Effect of artA deletion on UapA-TurboID proximity labelling in Aspergillus nidulans

UapA, a plasma-membrane uric acid–xanthine transporter of Aspergillus nidulans, was tagged with the TurboID biotin ligase so that proteins near it become biotinylated and can be purified on streptavidin. The comparison is between a strain lacking ArtA, the arrestin-like adaptor that directs HulA-dependent ubiquitination and endocytosis of UapA, and a strain with normal ArtA. Both were grown the same way and given extra biotin before harvest.

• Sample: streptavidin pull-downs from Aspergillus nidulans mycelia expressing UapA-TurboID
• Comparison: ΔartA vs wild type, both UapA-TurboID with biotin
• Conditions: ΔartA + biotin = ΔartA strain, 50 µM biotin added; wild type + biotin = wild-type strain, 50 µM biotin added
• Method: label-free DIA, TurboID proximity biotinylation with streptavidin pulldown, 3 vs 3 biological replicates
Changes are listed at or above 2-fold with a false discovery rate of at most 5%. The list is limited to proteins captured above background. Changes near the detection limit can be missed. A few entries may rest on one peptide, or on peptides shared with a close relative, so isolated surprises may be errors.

Of 2296 proteins tested, 29 were higher and 4 lower in “ΔartA + biotin” than in “wild type + biotin”.

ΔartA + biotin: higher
gene name	protein	fold	same direction in
ANIA_06423	DUF1993 domain-containing protein	10x	3/3
ANIA_02694	Oxidoreductase, short chain dehydrogenase/reductase family (AFU_orthologue AFUA_5G14000)	9x	3/3
ANIA_06413	Integral membrane protein (AFU_orthologue AFUA_4G00600)	8x	3/3
ANIA_03017	Epoxide hydrolase, putative (AFU_orthologue AFUA_3G08960)	7.5x	3/3
ANIA_03349	Cytochrome P450, putative (Eurofung)	6.7x	3/3
crnA		5.3x	3/3
ANIA_01989	sphinganine-1-phosphate aldolase	4.8x	3/3
ANIA_08899	1-aminocyclopropane-1-carboxylate deaminase, putative (AFU_orthologue AFUA_2G01030)	4.8x	3/3
ANIA_09304	Translation elongation factor eEF-1B gamma subunit, putative (AFU_orthologue AFUA_1G17120)	3.9x	3/3
AN0656	Uncharacterized methyltransferase AN0656	3.8x	3/3
ANIA_01039	Membrane-tethered transcription factor (SPT23), putative (AFU_orthologue AFUA_1G12550)	3.6x	3/3
ANIA_05419	AB hydrolase-1 domain-containing protein	3.5x	3/3
ANIA_03051	Uncharacterized protein	3.5x	3/3
ANIA_00607	Nonribosomal peptide synthetase sidC	3.4x	3/3
ANIA_09004	Xenobiotic compound monooxygenase, DszA family, putative (AFU_orthologue AFUA_1G17580)	3.3x	3/3
ANIA_00675	Aflatoxin B1-aldehyde reductase GliO-like, putative (AFU_orthologue AFUA_1G13370)	3.1x	3/3
ANIA_08567	Uncharacterized protein	2.9x	3/3
ANIA_05127	ER-golgi SNARE complex subunit Bet1 (Eurofung)	2.8x	3/3
ANIA_06450	Oxidoreductase, short-chain dehydrogenase/reductase family, putative (AFU_orthologue AFUA_5G01040)	2.5x	3/3
ANIA_03942	MOSC domain protein (AFU_orthologue AFUA_6G08160)	2.5x	3/3
ANIA_03773	Uncharacterized protein	2.5x	3/3
ANIA_07553	BHLH domain-containing protein	2.4x	3/3
ANIA_01255	Chromodomain helicase (Chd1), putative (AFU_orthologue AFUA_1G10290)	2.4x	3/3
ANIA_00330	Indoleamine 2,3-dioxygenase pyrrole 2,3-dioxygenase (AFU_orthologue AFUA_5G01450	2.3x	3/3
ANIA_00168	Uncharacterized protein	2.3x	3/3
ANIA_05782	Fumarylacetoacetate hydrolase family protein (AFU_orthologue AFUA_6G06460)	2.2x	3/3
ANIA_05027	T6SS Phospholipase effector Tle1-like catalytic domain-containing protein	2.1x	3/3
ANIA_05187	Sodium ion/proton exchanger (Eurofung)	2.1x	3/3

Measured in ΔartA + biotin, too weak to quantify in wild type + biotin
gene	description	replicates detected
ANIA_07059	Uncharacterized protein	3/3

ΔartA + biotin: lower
symbol	protein name	fold	same direction in
ANIA_07604	DDHD domain protein (AFU_orthologue AFUA_2G15540)	2.7x	3/3
ANIA_01902	Uncharacterized protein	2.6x	3/3
ANIA_10918	Sorting nexin MVP1	2.2x	3/3
ANIA_06328	DUF300 domain protein (AFU_orthologue AFUA_2G13512)	2.1x	3/3

Many of the proteins that differ are metabolic enzymes such as oxidoreductases, an epoxide hydrolase, a cytochrome P450 and the siderophore synthetase SidC, together with the nitrate transporter CrnA. In a pull-down, a difference between two strains can reflect how much of a protein each strain makes as well as how close it comes to UapA. These differences therefore need not reflect altered proximity to the transporter.